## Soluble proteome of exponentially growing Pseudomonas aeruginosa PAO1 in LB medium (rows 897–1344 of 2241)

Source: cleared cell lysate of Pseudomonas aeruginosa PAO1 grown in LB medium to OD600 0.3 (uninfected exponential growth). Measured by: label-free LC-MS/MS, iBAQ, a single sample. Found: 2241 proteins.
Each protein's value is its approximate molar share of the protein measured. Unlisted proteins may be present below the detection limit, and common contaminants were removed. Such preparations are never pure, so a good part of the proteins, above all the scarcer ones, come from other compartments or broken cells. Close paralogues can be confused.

Rank,Gene,Protein name,Amount (ppm)
897,PA1597,DLH domain-containing protein,91
898,PA3539,UPF0246 protein PA3539,91
899,PA5190,Probable nitroreductase,90
900,fliN,Flagellar motor switch protein FliN,90
901,flgM,Anti-sigma-28 factor,90
902,rnd,Ribonuclease D,88
903,PA0653,OsmC family protein,88
904,dnaX,DNA polymerase III subunit gamma/tau,88
905,spoOJ,Probable chromosome-partitioning protein ParB,88
906,pqsB,2-heptyl-4(1H)-quinolone synthase subunit PqsB,88
907,PA4615,Ferredoxin--NADP reductase,88
908,PA3255,Phosphoserine phosphatase,88
909,PA0926,Uncharacterized protein,87
910,xthA,Exodeoxyribonuclease III,87
911,clpA,ATP-binding protease component ClpA,87
912,PA3859,Carboxylesterase,87
913,secD,Protein translocase subunit SecD,87
914,nrdR,Transcriptional repressor NrdR,87
915,PA1458,Histidine kinase,86
916,aspP,ADP-ribose diphosphatase,86
917,cobO,Corrinoid adenosyltransferase,85
918,PA5330,DUF4124 domain-containing protein,85
919,PA4122,FAA_hydrolase domain-containing protein,85
920,PA4474,Metalloprotease TldD,85
921,PA0419,Ribosomal RNA small subunit methyltransferase E,84
922,PA3712,Tellurite resistance TerB family protein,84
923,thrB,Homoserine kinase,84
924,PA5252,Probable ATP-binding component of ABC transporter,84
925,kynA,"Tryptophan 2,3-dioxygenase",84
926,PA4291,Beta-ketoadipyl CoA thiolase,83
927,PA4577,DksA C4-type domain-containing protein,83
928,PA2378,Probable aldehyde dehydrogenase,83
929,ptsH,Phosphocarrier protein HPr,82
930,codA,Cytosine deaminase,82
931,PA5130,Rhodanese domain-containing protein,82
932,ligA,DNA ligase,81
933,PA0335,Histidinol-phosphatase,81
934,PA2453,Lipoprotein YgdI/YgdR-like SH3-like domain-containing protein,81
935,leuB,3-isopropylmalate dehydrogenase,81
936,PA5146,AsmA domain-containing protein,81
937,prc,Periplasmic tail-specific protease,81
938,PA3190,Probable binding protein component of ABC sugar transporter,81
939,hemA,Glutamyl-tRNA reductase,80
940,tolQ,Tol-Pal system protein TolQ,80
941,aotP,Arginine/ornithine transport ATP-binding protein AotP,80
942,pilN,Type IV pilus inner membrane component PilN,80
943,PA0124,Type II toxin-antitoxin system RelE/ParE family toxin,79
944,argF,"Ornithine carbamoyltransferase, anabolic",79
945,pepP,Aminopeptidase P,79
946,usg,USG-1 protein homolog,79
947,coaC,Coenzyme A biosynthesis bifunctional protein CoaBC,79
948,thiI,tRNA sulfurtransferase,78
949,PA5313,Probable pyridoxal-dependent aminotransferase,78
950,PA0937,DUF2058 domain-containing protein,78
951,amiE,Aliphatic amidase,78
952,pilP,Type IV pilus inner membrane component PilP,77
953,mgtA,"Magnesium-transporting ATPase, P-type 1",77
954,trmA,tRNA/tmRNA (uracil-C(5))-methyltransferase,77
955,mscL,Large-conductance mechanosensitive channel,77
956,PA0604,Probable binding protein component of ABC transporter,77
957,purN,Phosphoribosylglycinamide formyltransferase,77
958,exsD,Transcriptional antiactivator ExsD,77
959,ybeY,Endoribonuclease YbeY,77
960,dnaE,DNA polymerase III subunit alpha,76
961,hpd,4-hydroxyphenylpyruvate dioxygenase,76
962,mttC,Secretion protein MttC,76
963,atuD,Putative citronellyl-CoA dehydrogenase involved in catabolism of citronellol,76
964,slyX,Protein SlyX homolog,76
965,lolD,Lipoprotein-releasing system ATP-binding protein LolD,76
966,PA0449,HotDog ACOT-type domain-containing protein,76
967,hmgA,"Homogentisate 1,2-dioxygenase",76
968,PA0745,Probable enoyl-CoA hydratase/isomerase,76
969,coq7,3-demethoxyubiquinol 3-hydroxylase,76
970,PA3965,Probable transcriptional regulator,76
971,PA4991,Probable FAD-dependent oxidoreductase PA4991,75
972,pilM,Type IV pilus inner membrane component PilM,75
973,mutS,DNA mismatch repair protein MutS,75
974,cobH,Precorrin-8X methylmutase,75
975,hpcB,"Homoprotocatechuate 2,3-dioxygenase",75
976,trpE,Anthranilate synthase component 1,75
977,queC,7-cyano-7-deazaguanine synthase,75
978,prmB,Ribosomal protein uL3 glutamine methyltransferase,74
979,trmD,tRNA (guanine-N(1)-)-methyltransferase,74
980,PA5055,DUF971 domain-containing protein,74
981,PA0832,Lactamase_B domain-containing protein,74
982,PA2379,Probable oxidoreductase,74
983,PA4121,FAA_hydrolase domain-containing protein,74
984,dhcB,3-oxoadipate CoA-transferase,74
985,PA1372,DNA helicase,73
986,murE,"UDP-N-acetylmuramoyl-L-alanyl-D-glutamate--2,6-diaminopimelate ligase",73
987,PA5441,Outer membrane assembly lipoprotein YfiO,73
988,PA2116,Putative hydro-lyase PA2116,73
989,tsi6,Immune protein Tsi6,73
990,xseB,Exodeoxyribonuclease 7 small subunit,73
991,rlmJ,Ribosomal RNA large subunit methyltransferase J,72
992,rnhA,Ribonuclease HI,72
993,gshA,Glutamate--cysteine ligase,72
994,PA4022,Probable aldehyde dehydrogenase,72
995,PA2323,Probable glyceraldehyde-3-phosphate dehydrogenase,72
996,fruR,Catabolite repressor/activator,72
997,lldD,L-lactate dehydrogenase,72
998,metY,Homocysteine synthase,72
999,rsmI,Ribosomal RNA small subunit methyltransferase I,71
1000,leuA,2-isopropylmalate synthase,71
1001,PA4961,Histidine kinase,71
1002,PA1878,HD_domain domain-containing protein,71
1003,PA2491,Probable oxidoreductase,71
1004,rnc,Ribonuclease 3,71
1005,aroQ,Monofunctional chorismate mutase,71
1006,PA4998,Toluene tolerance protein,71
1007,PA5435,Probable transcarboxylase subunit,71
1008,dnaQ,DNA polymerase III subunit epsilon,70
1009,apt,Adenine phosphoribosyltransferase,70
1010,PA4079,Probable dehydrogenase,70
1011,PA3632,UPF0033 domain-containing protein,70
1012,bauC,Malonate-semialdehyde dehydrogenase,70
1013,PA2033,FAD-binding FR-type domain-containing protein,70
1014,hscB,Co-chaperone protein HscB homolog,70
1015,PA3641,Probable amino acid permease,70
1016,PA4722,Aminotransferase,70
1017,PA4616,Probable c4-dicarboxylate-binding protein,70
1018,PA3732,DUF2170 family protein,69
1019,PA1206,DUF1857 family protein,69
1020,PA3225,Probable transcriptional regulator,69
1021,PA4872,Oxaloacetate decarboxylase,69
1022,PA4873,Probable heat-shock protein,69
1023,PA0171,ATP-binding protein,69
1024,PA3341,Probable transcriptional regulator,69
1025,PA4621,Probable oxidoreductase,68
1026,PA5422,Putative glucose-6-phosphate 1-epimerase,67
1027,nuoE,NADH-quinone oxidoreductase subunit E,67
1028,pilQ,Fimbrial assembly protein PilQ,67
1029,PA4619,Probable c-type cytochrome,67
1030,rnpA,Ribonuclease P protein component,67
1031,sspA,Stringent starvation protein A,66
1032,PA5138,PBPb domain-containing protein,66
1033,PA4840,SUI1 domain-containing protein,66
1034,tesA,Esterase TesA,65
1035,pslB,Mannose-1-phosphate guanylyltransferase,65
1036,algP,Transcriptional regulatory protein AlgP,65
1037,glpK1,Glycerol kinase 1,65
1038,ccpA,Cytochrome c551 peroxidase,65
1039,pqsC,2-heptyl-4(1H)-quinolone synthase subunit PqsC,65
1040,PA0565,CMD domain-containing protein,65
1041,inh,Proteinase inhibitor,65
1042,murG,UDP-N-acetylglucosamine--N-acetylmuramyl-(pentapeptide) pyrophosphoryl-undecaprenol N-acetylglucosamine transferase,64
1043,cheR1,Chemotaxis protein methyltransferase 1,64
1044,PA1009,Glycine cleavage system transcriptional repressor,64
1045,PA3466,Probable ATP-dependent RNA helicase,64
1046,PA2826,Glutathione peroxidase,64
1047,PA4010,Putative 3-methyladenine DNA glycosylase,63
1048,PA5004,Probable glycosyl transferase,63
1049,PA2817,Dehydrogenase,63
1050,PA3628,S-formylglutathione hydrolase,63
1051,potA2,Spermidine/putrescine import ATP-binding protein PotA 2,63
1052,PA2666,"6-carboxy-5,6,7,8-tetrahydropterin synthase",63
1053,pchD,Pyochelin synthase PchD,63
1054,pstS,Phosphate-binding protein PstS,62
1055,folX,Dihydroneopterin triphosphate 2'-epimerase,62
1056,dapF,Diaminopimelate epimerase,62
1057,pvdF,Pyoverdine synthetase F,62
1058,PA0534,DAO domain-containing protein,62
1059,liuA,Putative isovaleryl-CoA dehydrogenase,62
1060,PA2265,Gluconate dehydrogenase,62
1061,rluD,Ribosomal large subunit pseudouridine synthase D,62
1062,PA3729,Flotillin family protein,62
1063,PA1618,Putative esterase PA1618,61
1064,arnC,Undecaprenyl-phosphate 4-deoxy-4-formamido-L-arabinose transferase,61
1065,dadA1,D-amino acid dehydrogenase 1,61
1066,PA0164,Probable gamma-glutamyltranspeptidase,60
1067,astE,Succinylglutamate desuccinylase,60
1068,PA0947,Bac_DnaA domain-containing protein,60
1069,PA2707,AAA domain-containing protein,60
1070,zapA,Cell division protein ZapA,60
1071,PA0891,Succinylglutamate desuccinylase/Aspartoacylase catalytic domain-containing protein,60
1072,cysNC,Bifunctional enzyme CysN/CysC,59
1073,PA2843,Phospho-2-dehydro-3-deoxyheptonate aldolase,59
1074,rpoN,RNA polymerase sigma-54 factor,59
1075,fruI,Phosphocarrier protein HPr,59
1076,pscB,Type III export apparatus protein,59
1077,PA4163,Amidase domain-containing protein,59
1078,ohrR,OhrR,59
1079,PA2927,Alpha/beta hydrolase,58
1080,relA,GTP pyrophosphokinase,58
1081,hflK,Protein HflK,58
1082,PA3972,Probable acyl-CoA dehydrogenase,58
1083,PA0356,HDOD domain-containing protein,57
1084,PA0660,NMO domain-containing protein,57
1085,hpaB,4-hydroxyphenylacetate 3-monooxygenase oxygenase component,57
1086,rlmH,Ribosomal RNA large subunit methyltransferase H,57
1087,PA3674,Lipoprotein,57
1088,acsA1,Acetyl-coenzyme A synthetase 1,56
1089,nmoA,Nitronate monooxygenase,56
1090,gloB,Hydroxyacylglutathione hydrolase,56
1091,trpD,Anthranilate phosphoribosyltransferase,56
1092,PA5037,SPOR domain-containing protein,56
1093,PA4430,Cytochrome b,56
1094,modA,Tungstate/molybdate/chromate-binding protein ModA,55
1095,PA2959,Uncharacterized protein,55
1096,sltB1,Soluble lytic transglycosylase B,55
1097,aroE,Shikimate dehydrogenase (NADP(+)),55
1098,coaX,Type III pantothenate kinase,55
1099,PA3798,Probable aminotransferase,55
1100,lasI,Acyl-homoserine-lactone synthase,55
1101,lipB,Octanoyltransferase,55
1102,moeA2,Molybdopterin molybdenumtransferase,55
1103,PA0269,CMD domain-containing protein,55
1104,dctA2,C4-dicarboxylate transport protein 2,55
1105,rlmL,Ribosomal RNA large subunit methyltransferase K/L,54
1106,PA5279,DUF484 family protein,54
1107,PA4360,Chromosome segregation ATPase,54
1108,PA4388,DUF2470 domain-containing protein,54
1109,PA2328,ABC transporter substrate-binding protein,54
1110,wbpJ,Probable glycosyl transferase WbpJ,53
1111,pchG,Pyochelin biosynthetic protein PchG,53
1112,PA4454,MlaD domain-containing protein,53
1113,mucA,Sigma factor AlgU negative regulatory protein,53
1114,clpS,ATP-dependent Clp protease adapter protein ClpS,52
1115,PA1204,NAD(P)H-dependent FMN reductase PA1204,52
1116,rlmB,23S rRNA (guanosine-2'-O-)-methyltransferase RlmB,52
1117,liuC,Putative 3-methylglutaconyl-CoA hydratase,52
1118,PA1293,Str_synth domain-containing protein,52
1119,ribF,Riboflavin biosynthesis protein,52
1120,PA1623,Glutathione S-transferase,52
1121,dsdA,Probable D-serine dehydratase,52
1122,pctC,Methyl-accepting chemotaxis protein PctC,52
1123,PA5445,Probable coenzyme A transferase,52
1124,ribD,Riboflavin biosynthesis protein RibD,52
1125,np20,Transcriptional regulator np20,52
1126,PA1518,5-hydroxyisourate hydrolase,51
1127,rnhB,Ribonuclease HII,51
1128,PA3833,DNA polymerase III subunit chi,51
1129,PA4026,Probable acetyltransferase,51
1130,PA2797,STAS domain-containing protein,51
1131,uppS,"Ditrans,polycis-undecaprenyl-diphosphate synthase ((2E,6E)-farnesyl-diphosphate specific)",51
1132,PA4394,Small-conductance mechanosensitive channel,51
1133,PA5209,CYTH domain-containing protein,51
1134,PA2798,Probable two-component response regulator,51
1135,nfxB,HTH-type transcriptional regulator NfxB,51
1136,PA0915,DUF1456 family protein,51
1137,hutC,Histidine utilization repressor,51
1138,alr,"Alanine racemase, biosynthetic",51
1139,PA3741,HotDog ACOT-type domain-containing protein,51
1140,bkdA1,2-oxoisovalerate dehydrogenase subunit alpha,50
1141,PA3196,Uncharacterized protein,50
1142,thiO,Glycine oxidase,50
1143,PA5271,TIGR02647 family protein,50
1144,thiE,Thiamine-phosphate synthase,50
1145,lrp,Leucine-responsive regulatory protein,50
1146,PA2974,Probable hydrolase,50
1147,PA4426,BON domain-containing protein,50
1148,PA1689,Sulfatase domain-containing protein,50
1149,fruK,Phosphofructokinase,50
1150,PA5027,UspA domain-containing protein,49
1151,spuB,Probable glutamine synthetase,49
1152,PA4715,Probable aminotransferase,49
1153,metN2,Methionine import ATP-binding protein MetN 2,49
1154,PA4918,Isochorismatase domain-containing protein,49
1155,tolR,Tol-Pal system protein TolR,49
1156,cysQ,"3(2),5-bisphosphate nucleotidase CysQ",49
1157,cyoA,Cytochrome bo(3) ubiquinol oxidase subunit 2,48
1158,lexA,LexA repressor,48
1159,mtnB,Methylthioribulose-1-phosphate dehydratase,48
1160,PA5317,Probable binding protein component of ABC dipeptide transporter,48
1161,dauB,NAD(P)H-dependent anabolic L-arginine dehydrogenase DauB,48
1162,greB,Transcription elongation factor GreB,48
1163,PA1616,Phosphohistidine phosphatase SixA,47
1164,PA4017,Oxidoreductase,47
1165,pilE,Type IV pilus non-core minor pilin PilE,47
1166,PA4322,AAA domain-containing protein,47
1167,oprM,Outer membrane protein OprM,47
1168,PA3130,Acyl-CoA thioesterase,47
1169,PA0659,DUF805 domain-containing protein,47
1170,PA5226,TIGR02449 family protein,47
1171,PA4496,Probable binding protein component of ABC transporter,47
1172,pigA,Heme oxygenase PigA,46
1173,PA4916,Nudix hydrolase domain-containing protein,46
1174,fimX,FimX,46
1175,phuT,"Heme-transport protein, PhuT",46
1176,PA1654,Probable aminotransferase,46
1177,fliM,Flagellar motor switch protein FliM,46
1178,PA4620,2Fe-2S ferredoxin-type domain-containing protein,46
1179,ppk,Polyphosphate kinase,45
1180,PA2410,Metal ABC transporter substrate-binding protein,45
1181,PA0935,Nucleoside triphosphate pyrophosphohydrolase,45
1182,astA,Arginine N-succinyltransferase subunit alpha,45
1183,hflC,Protein HflC,45
1184,ccmD,Heme exporter protein D,45
1185,PA5359,Lipoprotein,45
1186,PA4966,Phytase-like domain-containing protein,45
1187,PA2352,Probable glycerophosphoryl diester phosphodiesterase,45
1188,gcvP1,Glycine dehydrogenase (decarboxylating) 1,44
1189,secF,Protein translocase subunit SecF,44
1190,PA5481,Uncharacterized protein PA5481,44
1191,moeB,Molybdopterin biosynthesis MoeB protein,44
1192,PA0840,Probable oxidoreductase,44
1193,PA3270,N-acetyltransferase domain-containing protein,44
1194,ispD,2-C-methyl-D-erythritol 4-phosphate cytidylyltransferase,44
1195,PA4073,Probable aldehyde dehydrogenase,44
1196,rsmC,Ribosomal RNA small subunit methyltransferase C,43
1197,PA5001,Spore protein YkvP/CgeB glycosyl transferase-like domain-containing protein,43
1198,ftsE,Cell division ATP-binding protein FtsE,43
1199,cysH,Adenosine 5'-phosphosulfate reductase,43
1200,murI,Glutamate racemase,43
1201,iscR,IscR,43
1202,PA1234,Thioredoxin family protein,43
1203,pilT,Type IV pilus retractation ATPase PilT,43
1204,bdhA,3-hydroxybutyrate dehydrogenase,42
1205,PA2592,Putrescine/agmatine-binding protein,42
1206,pth,Peptidyl-tRNA hydrolase,42
1207,phoU,Phosphate-specific transport system accessory protein PhoU homolog,42
1208,PA1036,Uncharacterized protein,42
1209,PA3685,t(6)A37 threonylcarbamoyladenosine biosynthesis protein TsaB,42
1210,PA0794,Aconitate hydratase,42
1211,PA3352,Flagellar protein FlgN,42
1212,cmoB,tRNA U34 carboxymethyltransferase,42
1213,PA2764,AB hydrolase-1 domain-containing protein,41
1214,PA2822,GAF domain-containing protein,41
1215,pilY2,Type 4 fimbrial biogenesis protein PilY2,41
1216,PA2972,7-methyl-GTP pyrophosphatase,41
1217,PA3345,HPt domain-containing protein,41
1218,PA4372,Peptidase_M75 domain-containing protein,41
1219,PA0833,OmpA-like domain-containing protein,41
1220,PA1307,Glutamine amidotransferase type-2 domain-containing protein,41
1221,ribC,Riboflavin synthase alpha chain,40
1222,metXS,Homoserine O-succinyltransferase,40
1223,cysG,Siroheme synthase,40
1224,PA3952,DUF2076 domain-containing protein,40
1225,waaF,Heptosyltransferase II,40
1226,PA3131,2-dehydro-3-deoxy-phosphogluconate aldolase,40
1227,PA1828,Probable short-chain dehydrogenase,40
1228,fleR,Response regulator protein FleR,40
1229,PA5438,Probable transcriptional regulator,40
1230,PA5498,High-affinity zinc uptake system protein ZnuA,40
1231,PA0429,Nucleotide-diphospho-sugar transferase,40
1232,flgE,Flagellar hook protein FlgE,40
1233,PA0354,PUA domain-containing protein,40
1234,PA4697,DUF4124 domain-containing protein,40
1235,nrdJa,Vitamin B12-dependent ribonucleotide reductase,39
1236,PA0805,DUF3509 domain-containing protein,39
1237,hemD,Uroporphyrinogen-III synthase,39
1238,PA1655,Probable glutathione S-transferase,39
1239,PA4684,Uncharacterized protein,39
1240,PA3797,CN hydrolase domain-containing protein,39
1241,holA,DNA polymerase III subunit delta,39
1242,PA4657,Renalase,39
1243,PA1790,tRNA-(Ms[2]io[6]A)-hydroxylase,39
1244,pilZ,Type 4 fimbrial biogenesis protein PilZ,39
1245,PA1852,DUF3509 domain-containing protein,39
1246,PA0469,PPM-type phosphatase domain-containing protein,38
1247,PA1287,Glutathione peroxidase,38
1248,dadX,"Alanine racemase, catabolic",38
1249,hisI,Phosphoribosyl-AMP cyclohydrolase,38
1250,PA1160,Uncharacterized protein,38
1251,pilI,Protein PilI,38
1252,pagL,Lipid A deacylase PagL,38
1253,ackA,Acetate kinase,38
1254,pdxB,Erythronate-4-phosphate dehydrogenase,38
1255,PA4423,Penicillin-binding protein activator,38
1256,gacA,Response regulator GacA,38
1257,PA4698,DUF446 domain-containing protein,38
1258,PA1526,Probable transcriptional regulator,38
1259,PA5198,Murein tetrapeptide carboxypeptidase,37
1260,fliD,B-type flagellar hook-associated protein 2,37
1261,pilF,Type IV pilus assembly protein PilF,37
1262,PA0508,Probable acyl-CoA dehydrogenase,37
1263,PA1520,Probable transcriptional regulator,37
1264,PA1644,Flavin_Reduct domain-containing protein,37
1265,hexR,HTH-type transcriptional regulator HexR,37
1266,pilB,Type IV pilus assembly ATPase PilB,37
1267,PA3332,Uncharacterized PhzA/B-like protein PA3332,37
1268,PA0446,CoA transferase,36
1269,ptsP,Phosphoenolpyruvate--protein phosphotransferase,36
1270,htpX,Protease HtpX,36
1271,dnaB,Replicative DNA helicase,36
1272,PA3717,Peptidyl-prolyl cis-trans isomerase,36
1273,PA4286,BPL/LPL catalytic domain-containing protein,36
1274,holB,DNA polymerase III subunit delta',36
1275,PA0558,Methyltransf_11 domain-containing protein,36
1276,tyrS1,Tyrosine--tRNA ligase 1,36
1277,PA3559,UDP-glucose 6-dehydrogenase,36
1278,dusA,tRNA-dihydrouridine(20/20a) synthase,36
1279,PA1624,Uncharacterized protein PA1624,36
1280,hflX,GTPase HflX,36
1281,PA0015,TPR repeat-containing protein PA0015,36
1282,PA2554,Probable short-chain dehydrogenase,35
1283,mutL,DNA mismatch repair protein MutL,35
1284,PA4317,Transmembrane protein,35
1285,PA5364,Probable two-component response regulator,35
1286,PA2504,Immunity protein Imm33 domain-containing protein,35
1287,PA3716,WG repeat-containing protein,35
1288,nnrD,Bifunctional NAD(P)H-hydrate repair enzyme,35
1289,PA4709,Probable hemin degrading factor,35
1290,PA2537,Probable acyltransferase,35
1291,nqrC,Na(+)-translocating NADH-quinone reductase subunit C,35
1292,kynB,Kynurenine formamidase,35
1293,leuD,3-isopropylmalate dehydratase small subunit,35
1294,dbpA,RNA helicase DbpA,35
1295,PA0459,Probable ClpA/B protease ATP binding subunit,35
1296,aguB,N-carbamoylputrescine amidohydrolase,35
1297,PA2321,Gluconokinase,34
1298,waaG,"UDP-glucose:(Heptosyl) LPS alpha 1,3-glucosyltransferase WaaG",34
1299,PA4478,dTTP/UTP pyrophosphatase,34
1300,murB,UDP-N-acetylenolpyruvoylglucosamine reductase,34
1301,PA4717,Neutral zinc metallopeptidase,34
1302,bkdA2,2-oxoisovalerate dehydrogenase subunit beta,34
1303,PA1011,Outer membrane protein assembly factor BamC,34
1304,trkA,Trk system potassium uptake protein TrkA,33
1305,PA3110,SPOR domain-containing protein,33
1306,nqrF,Na(+)-translocating NADH-quinone reductase subunit F,33
1307,PA1117,Uncharacterized protein,33
1308,pepA,Cytosol aminopeptidase,33
1309,glpK2,Glycerol kinase 2,33
1310,PA1069,Tetratricopeptide repeat protein,33
1311,PA3010,PasA protein,33
1312,PA1033,Probable glutathione S-transferase,33
1313,PA4699,TPR_REGION domain-containing protein,33
1314,ubiD,3-octaprenyl-4-hydroxybenzoate carboxy-lyase,33
1315,PA2412,MbtH domain-containing protein,33
1316,wbpK,Probable NAD-dependent epimerase/dehydratase WbpK,33
1317,oprG,Outer membrane protein OprG,33
1318,PA1304,Probable oligopeptidase,32
1319,PA3106,Uncharacterized oxidoreductase PA3106,32
1320,rnr,Ribonuclease R,32
1321,wapR,"Alpha-1,3-rhamnosyltransferase WapR",32
1322,PA2973,Probable peptidase,32
1323,fusB,Elongation factor G 2,32
1324,PA5233,Flagellar protein FliL,32
1325,PA1558,KANL3/Tex30 alpha/beta hydrolase-like domain-containing protein,32
1326,PA4048,TIGR02281 family clan AA aspartic protease,32
1327,nrdJb,ribonucleoside-diphosphate reductase,32
1328,prpD,2-methylcitrate dehydratase,32
1329,eagT6,Effector EagT6,31
1330,PA1225,Probable NAD(P)H dehydrogenase,31
1331,aroK,Shikimate kinase,31
1332,PA2119,Alcohol dehydrogenase (Zn-dependent),31
1333,PA2607,Sulfurtransferase complex subunit TusB,31
1334,PA2815,Acyl-coenzyme A dehydrogenase,31
1335,PA4778,Uncharacterized HTH-type transcriptional regulator PA4778,31
1336,PA1005,Putative beta-barrel assembly-enhancing protease,31
1337,PA3250,ABC transporter substrate-binding protein,31
1338,pdxA,4-hydroxythreonine-4-phosphate dehydrogenase,31
1339,PA1047,Probable esterase,31
1340,hprA,Glycerate dehydrogenase,30
1341,PA1913,Uncharacterized protein,30
1342,leuC,3-isopropylmalate dehydratase large subunit,30
1343,PA3693,Macro domain-containing protein PA3693,30
1344,betA,Oxygen-dependent choline dehydrogenase,30